== Itpkb, Inositol-trisphosphate 3-kinase B in Rattus norvegicus ==

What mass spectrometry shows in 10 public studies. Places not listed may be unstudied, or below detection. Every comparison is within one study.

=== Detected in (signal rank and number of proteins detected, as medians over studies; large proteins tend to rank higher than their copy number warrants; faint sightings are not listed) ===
  kidney tubules | no. 1700 of 5900 (1 study)
  spinal cord | no. 2000 of 6000 (2 studies, 1800 to 2200)
  glomerulus | no. 3000 of 6200 (1 study)
  submandibular gland | no. 2700 of 4700 (1 study)
  heart | no. 3800 of 6700 (1 study)
  neurointermediate lobe of pituitary | no. 4200 of 7400 (2 studies, 3900 to 4600)
  INS-1E cells | no. 5300 of 10000 (1 study)

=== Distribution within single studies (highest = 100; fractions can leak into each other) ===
  fractions of INS-1E cells: cytoplasm 100, whole 44, nucleus 20, membranes 18

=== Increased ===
  hippocampus of young (1.5-month-old) male rats; NHE6 knockout vs wild type: 1.6× (n=7)
  hippocampus of 8.5-month-old male rats; NHE6 knockout vs wild type: 1.5× (n=7)

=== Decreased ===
  lungs of neonatal rats; bronchopulmonary dysplasia model with vehicle vs sham: quantified only in Sham (n=6)

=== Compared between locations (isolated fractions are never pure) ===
  Rattus norvegicus INS-1E cells; cytoplasm vs total lysate: 1.8× higher (n=3)
  Rattus norvegicus INS-1E cells; membrane fraction vs total lysate: 2.9× lower (n=3)